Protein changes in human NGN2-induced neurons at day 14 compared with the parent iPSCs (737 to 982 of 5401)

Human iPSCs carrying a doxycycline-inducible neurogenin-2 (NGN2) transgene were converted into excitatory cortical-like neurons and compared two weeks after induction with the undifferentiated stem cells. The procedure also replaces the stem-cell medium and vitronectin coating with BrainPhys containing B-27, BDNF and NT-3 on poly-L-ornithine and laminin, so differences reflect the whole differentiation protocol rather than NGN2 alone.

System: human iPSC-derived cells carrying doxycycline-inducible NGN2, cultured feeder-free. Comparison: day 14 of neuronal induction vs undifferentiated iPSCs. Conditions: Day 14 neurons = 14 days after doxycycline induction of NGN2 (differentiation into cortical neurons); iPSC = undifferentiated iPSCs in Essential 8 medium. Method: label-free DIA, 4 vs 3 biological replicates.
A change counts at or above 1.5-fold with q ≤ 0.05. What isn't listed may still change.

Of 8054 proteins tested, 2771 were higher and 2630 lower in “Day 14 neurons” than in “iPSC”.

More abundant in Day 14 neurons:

| gene name | protein | fold change | same direction in |
| --- | --- | --- | --- |
| CPT1C | Palmitoyl thioesterase CPT1C | 10× | 4/4 |
| TAPT1 | Transmembrane anterior posterior transformation protein 1 homolog | 10× | 4/4 |
| MAP1B | Microtubule-associated protein 1B | 10× | 4/4 |
| DIRAS1 | GTP-binding protein Di-Ras1 | 10× | 4/4 |
| KBTBD11 | Kelch repeat and BTB domain-containing protein 11 | 10× | 4/4 |
| ELAVL2 | ELAV-like protein 2 | 9.9× | 4/4 |
| ABAT | 4-aminobutyrate aminotransferase, mitochondrial | 9.8× | 4/4 |
| ROGDI | Protein rogdi homolog | 9.8× | 4/4 |
| KATNAL1 | Katanin p60 ATPase-containing subunit A-like 1 | 9.7× | 4/4 |
| PIP5K1C | Phosphatidylinositol 4-phosphate 5-kinase type-1 gamma | 9.7× | 4/4 |
| GRIP1 | Glutamate receptor-interacting protein 1 | 9.7× | 4/4 |
| TAGLN3 | Transgelin-3 | 9.6× | 4/4 |
| CRACD | Capping protein-inhibiting regulator of actin dynamics | 9.5× | 4/4 |
| DPP7 | Dipeptidyl peptidase 2 | 9.5× | 4/4 |
| CALB2 | Calretinin | 9.4× | 4/4 |
| TRIM36 | E3 ubiquitin-protein ligase TRIM36 | 9.4× | 4/4 |
| ANK1 | Ankyrin-1 | 9.4× | 4/4 |
| ARHGAP23 | Rho GTPase-activating protein 23 | 9.4× | 4/4 |
| CNTNAP1 | Contactin-associated protein 1 | 9.4× | 4/4 |
| HAGH | Hydroxyacylglutathione hydrolase, mitochondrial | 9.2× | 4/4 |
| RGS12 | Regulator of G-protein signaling 12 | 9.2× | 4/4 |
| MROH1 | Maestro heat-like repeat-containing protein family member 1 | 9.2× | 4/4 |
| CBX8 | Chromobox protein homolog 8 | 9.1× | 4/4 |
| TRIO | Triple functional domain protein | 9.1× | 4/4 |
| MADD | MAP kinase-activating death domain protein | 9.1× | 4/4 |
| LNPK | Endoplasmic reticulum junction formation protein lunapark | 9.1× | 4/4 |
| STX12 | Syntaxin-12 | 9.1× | 4/4 |
| GLIPR2 | Golgi-associated plant pathogenesis-related protein 1 | 8.9× | 4/4 |
| ENDOD1 | Endonuclease domain-containing 1 protein | 8.9× | 4/4 |
| KCTD12 | BTB/POZ domain-containing protein KCTD12 | 8.8× | 4/4 |
| DDAH1 | N(G),N(G)-dimethylarginine dimethylaminohydrolase 1 | 8.8× | 4/4 |
| TNC | Tenascin | 8.8× | 4/4 |
| FBXL20 | F-box/LRR-repeat protein 20 | 8.7× | 4/4 |
| CLGN | Calmegin | 8.7× | 4/4 |
| KLC1 | Kinesin light chain 1 | 8.7× | 4/4 |
| H1-0 | Histone H1.0 | 8.7× | 4/4 |
| TMTC4 | Protein O-mannosyl-transferase TMTC4 | 8.6× | 4/4 |
| ATP6V0A1 | V-type proton ATPase 116 kDa subunit a 1 | 8.5× | 4/4 |
| EPB41L3 | Band 4.1-like protein 3 | 8.5× | 4/4 |
| IGSF3 | Immunoglobulin superfamily member 3 | 8.5× | 4/4 |
| MARCKS | Myristoylated alanine-rich C-kinase substrate | 8.5× | 4/4 |
| FGF12 | Fibroblast growth factor 12 | 8.4× | 4/4 |
| HINT3 | Adenosine 5'-monophosphoramidase HINT3 | 8.4× | 4/4 |
| DIP2C | Disco-interacting protein 2 homolog C | 8.3× | 4/4 |
| CRELD1 | Protein disulfide isomerase CRELD1 | 8.3× | 4/4 |
| COMMD3 | COMM domain-containing protein 3 | 8.2× | 4/4 |
| PTN | Pleiotrophin | 8.2× | 4/4 |
| WDR37 | WD repeat-containing protein 37 | 8.2× | 4/4 |
| ACSF2 | Medium-chain acyl-CoA ligase ACSF2, mitochondrial | 8.2× | 4/4 |
| TRIM2 | Tripartite motif-containing protein 2 | 8.2× | 4/4 |
| ATP1B1 | Sodium/potassium-transporting ATPase subunit beta-1 | 8.2× | 4/4 |
| PPP1R9B | Neurabin-2 | 8.1× | 4/4 |
| TBC1D24 | TBC1 domain family member 24 | 8.1× | 4/4 |
| HID1 | Protein HID1 | 8.1× | 4/4 |
| SANBR | SANT and BTB domain regulator of class switch recombination | 8.1× | 4/4 |
| EPDR1 | Mammalian ependymin-related protein 1 | 8.1× | 4/4 |
| MPP2 | MAGUK p55 subfamily member 2 | 8× | 4/4 |
| CORO7 | Coronin-7 | 8× | 4/4 |
| GPD1L | Glycerol-3-phosphate dehydrogenase 1-like protein | 8× | 4/4 |
| KCTD7 | BTB/POZ domain-containing protein KCTD7 | 7.9× | 4/4 |
| HCN4 | Potassium/sodium hyperpolarization-activated cyclic nucleotide-gated channel 4 | 7.9× | 4/4 |

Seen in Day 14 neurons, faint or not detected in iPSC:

| gene name | name | replicates detected |
| --- | --- | --- |
| SCUBE1 | Signal peptide, CUB and EGF-like domain-containing protein 1 | 4/4 |
| MAB21L1/MAB21L2 | Putative nucleotidyltransferase MAB21L1 | 4/4 |
| C1QTNF4 | Complement C1q tumor necrosis factor-related protein 4 | 4/4 |
| EPHA3 | Ephrin type-A receptor 3 | 4/4 |
| IDS | Iduronate 2-sulfatase | 4/4 |
| WLS | Protein wntless homolog | 4/4 |
| CRTAC1 | Cartilage acidic protein 1 | 4/4 |
| AGPAT3 | 1-acyl-sn-glycerol-3-phosphate acyltransferase gamma | 4/4 |
| SAMD14 | Sterile alpha motif domain-containing protein 14 | 4/4 |
| LMTK3 | Serine/threonine-protein kinase LMTK3 | 4/4 |
| RAB9B | Ras-related protein Rab-9B | 4/4 |
| CA4 | Carbonic anhydrase 4 | 4/4 |
| CPLX1 | Complexin-1 | 4/4 |
| RGS20 | Regulator of G-protein signaling 20 | 4/4 |
| KCTD16 | BTB/POZ domain-containing protein KCTD16 | 4/4 |
| LDB3 | LIM domain-binding protein 3 | 4/4 |
| FBXL2 | F-box/LRR-repeat protein 2 | 4/4 |
| SMUG1 | Single-strand selective monofunctional uracil DNA glycosylase | 4/4 |
| CACNA1E | Voltage-dependent R-type calcium channel subunit alpha-1E | 4/4 |
| PTPRO | Receptor-type tyrosine-protein phosphatase O | 4/4 |
| ADCY8 | Adenylate cyclase type 8 | 4/4 |
| MAST1 | Microtubule-associated serine/threonine-protein kinase 1 | 4/4 |
| RUNDC3B | RUN domain-containing protein 3B | 4/4 |
| NECAB2 | N-terminal EF-hand calcium-binding protein 2 | 4/4 |
| HCN3 | Potassium/sodium hyperpolarization-activated cyclic nucleotide-gated channel 3 | 4/4 |
| GNB5 | Guanine nucleotide-binding protein subunit beta-5 | 4/4 |
| KIAA0513 | Uncharacterized protein KIAA0513 | 4/4 |
| SHC2 | SHC-transforming protein 2 | 4/4 |
| BMP1 | Bone morphogenetic protein 1 | 4/4 |
| UNC5C | Netrin receptor UNC5C | 4/4 |
| CDH4 | Cadherin-4 | 4/4 |
| SYT11 | Synaptotagmin-11 | 4/4 |
| NTRK1 | High affinity nerve growth factor receptor | 4/4 |
| PHOX2B | Paired mesoderm homeobox protein 2B | 4/4 |
| PTX3 | Pentraxin-related protein PTX3 | 4/4 |
| RPH3A | Rabphilin-3A | 4/4 |
| DPP10 | Inactive dipeptidyl peptidase 10 | 4/4 |
| SMPD3 | Sphingomyelin phosphodiesterase 3 | 4/4 |
| SS18L1 | Calcium-responsive transactivator | 4/4 |
| RGS7 | Regulator of G-protein signaling 7 | 4/4 |
| PHF24 | PHD finger protein 24 | 4/4 |
| MAPK8IP2 | C-Jun-amino-terminal kinase-interacting protein 2 | 4/4 |
| STXBP5L | Syntaxin-binding protein 5-like | 4/4 |
| NHLH1/NHLH2 | Helix-loop-helix protein 1 | 4/4 |
| FBXO44 | F-box only protein 44 | 4/4 |
| EVI5L | EVI5-like protein | 4/4 |
| NACAD | NAC-alpha domain-containing protein 1 | 4/4 |
| PRKG2 | cGMP-dependent protein kinase 2 | 4/4 |
| PPP1R3E | Protein phosphatase 1 regulatory subunit 3E | 4/4 |
| NKIRAS1 | NF-kappa-B inhibitor-interacting Ras-like protein 1 | 4/4 |
| RAB26 | Ras-related protein Rab-26 | 4/4 |
| GPR155 | Lysosomal cholesterol signaling protein | 4/4 |
| TMCC2 | Transmembrane and coiled-coil domains protein 2 | 4/4 |
| EPB41L4A | Band 4.1-like protein 4A | 4/4 |
| EVL | Ena/VASP-like protein | 4/4 |
| B4GALNT1 | Beta-1,4 N-acetylgalactosaminyltransferase 1 | 4/4 |
| ST18 | Suppression of tumorigenicity 18 protein | 4/4 |
| DMWD | Dystrophia myotonica WD repeat-containing protein | 4/4 |
| PSD | PH and SEC7 domain-containing protein 1 | 4/4 |
| LONRF2 | LON peptidase N-terminal domain and RING finger protein 2 | 4/4 |
| RGS6 | Regulator of G-protein signaling 6 | 4/4 |
| THSD7B | Thrombospondin type-1 domain-containing protein 7B | 4/4 |

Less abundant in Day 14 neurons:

| gene name | name | fold change | same direction in |
| --- | --- | --- | --- |
| POLR1G | DNA-directed RNA polymerase I subunit RPA34 | 5.8× | 4/4 |
| RRP15 | RRP15-like protein | 5.8× | 4/4 |
| CSRP2 | Cysteine and glycine-rich protein 2 | 5.8× | 4/4 |
| ATAD5 | ATPase family AAA domain-containing protein 5 | 5.8× | 2/2 |
| C11orf98 | Uncharacterized protein C11orf98 | 5.8× | 4/4 |
| COA4 | Cytochrome c oxidase assembly factor 4 homolog, mitochondrial | 5.8× | 3/3 |
| NOB1 | RNA-binding protein NOB1 | 5.8× | 4/4 |
| ZNF134 | Zinc finger protein 134 | 5.7× | 2/2 |
| DHFR | Dihydrofolate reductase | 5.7× | 4/4 |
| RBM38 | RNA-binding protein 38 | 5.7× | 2/2 |
| CDKN2AIPNL | CDKN2AIP N-terminal-like protein | 5.7× | 4/4 |
| CENPS | Centromere protein S | 5.7× | 2/2 |
| CDCA5 | Sororin | 5.7× | 4/4 |
| LUZP1 | Leucine zipper protein 1 | 5.7× | 4/4 |
| YAP1 | Transcriptional coactivator YAP1 | 5.6× | 4/4 |
| MYCBP | c-Myc-binding protein | 5.6× | 4/4 |
| FANCD2 | Fanconi anemia group D2 protein | 5.6× | 4/4 |
| SCAF11 | Protein SCAF11 | 5.6× | 4/4 |
| P3H3 | Prolyl 3-hydroxylase 3 | 5.6× | 4/4 |
| TRIM59 | Tripartite motif-containing protein 59 | 5.6× | 3/3 |
| CASP6 | Caspase-6 | 5.6× | 4/4 |
| PHC1 | Polyhomeotic-like protein 1 | 5.6× | 4/4 |
| KIF2C | Kinesin-like protein KIF2C | 5.6× | 4/4 |
| SALL3 | Sal-like protein 3 | 5.6× | 4/4 |
| LLGL2 | LLGL scribble cell polarity complex component 2 | 5.6× | 4/4 |
| FLT1 | Vascular endothelial growth factor receptor 1 | 5.5× | 4/4 |
| LRRC1 | Leucine-rich repeat-containing protein 1 | 5.5× | 2/2 |
| MDN1 | Midasin | 5.5× | 4/4 |
| NUFIP2 | FMR1-interacting protein NUFIP2 | 5.5× | 4/4 |
| SHMT1 | Serine hydroxymethyltransferase, cytosolic | 5.5× | 4/4 |
| KRT18 | Keratin, type I cytoskeletal 18 | 5.5× | 4/4 |
| CARNMT1 | Carnosine N-methyltransferase | 5.5× | 4/4 |
| NADK | NAD kinase | 5.5× | 4/4 |
| ANXA11 | Annexin A11 | 5.5× | 4/4 |
| PCLAF | PCNA-associated factor | 5.5× | 3/3 |
| WDR12 | Ribosome biogenesis protein WDR12 | 5.5× | 4/4 |
| MRFAP1 | MORF4 family-associated protein 1 | 5.5× | 4/4 |
| ZFAND5 | AN1-type zinc finger protein 5 | 5.4× | 3/3 |
| GULP1 | PTB domain-containing engulfment adapter protein 1 | 5.4× | 4/4 |
| RYBP | RING1 and YY1-binding protein | 5.4× | 4/4 |
| RDH10 | Retinol dehydrogenase 10 | 5.4× | 3/3 |
| SP1 | Transcription factor Sp1 | 5.4× | 4/4 |
| SEPTIN10 | Septin-10 | 5.4× | 4/4 |
| SORBS3 | Vinexin | 5.4× | 3/3 |
| NOLC1 | Nucleolar and coiled-body phosphoprotein 1 | 5.4× | 4/4 |
| HOOK1 | Protein Hook homolog 1 | 5.3× | 4/4 |
| NUSAP1 | Nucleolar and spindle-associated protein 1 | 5.3× | 3/3 |
| AIF1L | Allograft inflammatory factor 1-like | 5.3× | 4/4 |
| GNPNAT1 | Glucosamine 6-phosphate N-acetyltransferase | 5.3× | 4/4 |
| IQGAP1 | Ras GTPase-activating-like protein IQGAP1 | 5.3× | 4/4 |
| NASP | Nuclear autoantigenic sperm protein | 5.3× | 4/4 |
| EHD4 | EH domain-containing protein 4 | 5.3× | 4/4 |
| JMJD1C | Probable JmjC domain-containing histone demethylation protein 2C | 5.3× | 4/4 |
| MCMBP | Mini-chromosome maintenance complex-binding protein | 5.3× | 4/4 |
| NRK | Nik-related protein kinase | 5.2× | 4/4 |
| PROM1 | Prominin-1 | 5.2× | 4/4 |
| DCTPP1 | dCTP pyrophosphatase 1 | 5.2× | 3/3 |
| VCL | Vinculin | 5.2× | 4/4 |
| TTF1 | Transcription termination factor 1 | 5.2× | 4/4 |
| CDK1 | Cyclin-dependent kinase 1 | 5.2× | 4/4 |
| ARAP3 | Arf-GAP with Rho-GAP domain, ANK repeat and PH domain-containing protein 3 | 5.1× | 4/4 |

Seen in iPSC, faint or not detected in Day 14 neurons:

| gene name | description | replicates detected |
| --- | --- | --- |
| PSMB8 | Proteasome subunit beta type-8 | 3/3 |
| PAIP2 | Polyadenylate-binding protein-interacting protein 2 | 3/3 |
| FTSJ1 | tRNA (cytidine(32)/guanosine(34)-2'-O)-methyltransferase | 3/3 |
| DOK1 | Docking protein 1 | 3/3 |
| RFFL | E3 ubiquitin-protein ligase rififylin | 3/3 |
| NPR1 | Atrial natriuretic peptide receptor 1 | 3/3 |
| TMEM132B | Transmembrane protein 132B | 3/3 |
| POLE2 | DNA polymerase epsilon subunit 2 | 3/3 |
| MMADHC | Cobalamin trafficking protein CblD | 3/3 |
| DUSP6 | Dual specificity protein phosphatase 6 | 3/3 |
| LGALS3 | Galectin-3 | 3/3 |
| SGO1 | Shugoshin 1 | 3/3 |
| APOBEC3C | DNA dC->dU-editing enzyme APOBEC-3C | 3/3 |
| MEGF10 | Multiple epidermal growth factor-like domains protein 10 | 3/3 |
| ALKBH2 | DNA oxidative demethylase ALKBH2 | 3/3 |
| ARHGAP29 | Rho GTPase-activating protein 29 | 3/3 |
| AEBP2 | Zinc finger protein AEBP2 | 3/3 |
| B3GALT5 | Beta-1,3-galactosyltransferase 5 | 3/3 |
| ZFP36L2 | mRNA decay activator protein ZFP36L2 | 3/3 |
| BBS4 | BBSome complex member BBS4 | 3/3 |
| DPPA2 | Developmental pluripotency-associated protein 2 | 3/3 |
| SLC7A2 | Cationic amino acid transporter 2 | 3/3 |
| LDB2 | LIM domain-binding protein 2 | 3/3 |
| ERVH48-1 | Suppressyn | 3/3 |
| SS18L2 | SS18-like protein 2 | 3/3 |
| QSOX1 | Sulfhydryl oxidase 1 | 3/3 |
| HAS3 | Hyaluronan synthase 3 | 3/3 |
| FOXJ3 | Forkhead box protein J3 | 3/3 |
| ITGB4 | Integrin beta-4 | 3/3 |
| DHRS3 | Short-chain dehydrogenase/reductase 3 | 3/3 |
| ENTR1 | Endosome-associated-trafficking regulator 1 | 3/3 |
| SUV39H1 | Histone-lysine N-methyltransferase SUV39H1 | 3/3 |
| SUMF1 | Formylglycine-generating enzyme | 3/3 |
| EFEMP1 | EGF-containing fibulin-like extracellular matrix protein 1 | 3/3 |
| AFAP1L1 | Actin filament-associated protein 1-like 1 | 3/3 |
| INAVA | Innate immunity activator protein | 3/3 |
| CARD11 | Caspase recruitment domain-containing protein 11 | 3/3 |
| SAV1 | Protein salvador homolog 1 | 3/3 |
| B4GALT1 | Beta-1,4-galactosyltransferase 1 | 3/3 |
| SLC12A4 | Solute carrier family 12 member 4 | 3/3 |
| MYO10 | Unconventional myosin-X | 3/3 |
| BRCA2 | Breast cancer type 2 susceptibility protein | 3/3 |
| DSC2 | Desmocollin-2 | 3/3 |
| PDE9A | High affinity cGMP-specific 3',5'-cyclic phosphodiesterase 9A | 3/3 |
| ZNF724 | Zinc finger protein 724 | 3/3 |
| KANK2 | KN motif and ankyrin repeat domain-containing protein 2 | 3/3 |
| TMEM183A | Transmembrane protein 183A | 3/3 |
| MIDEAS | Mitotic deacetylase-associated SANT domain protein | 3/3 |
| KLHDC7A | Kelch domain-containing protein 7A | 3/3 |
| METTL25 | Probable methyltransferase-like protein 25 | 3/3 |
| TET1 | Methylcytosine dioxygenase TET1 | 3/3 |
| ZBTB39 | Zinc finger and BTB domain-containing protein 39 | 3/3 |
| GRHL2 | Grainyhead-like protein 2 homolog | 3/3 |
| LAD1 | Ladinin-1 | 3/3 |
| KLHL12 | Kelch-like protein 12 | 3/3 |
| CGAS | Cyclic GMP-AMP synthase | 3/3 |
| FBXO46 | F-box only protein 46 | 3/3 |
| SGO2 | Shugoshin 2 | 3/3 |
| FOXO1 | Forkhead box protein O1 | 3/3 |
| RHBDD1 | Rhomboid-related protein 4 | 3/3 |
| MARCHF7 | E3 ubiquitin-protein ligase MARCHF7 | 3/3 |
| DDB2 | DNA damage-binding protein 2 | 3/3 |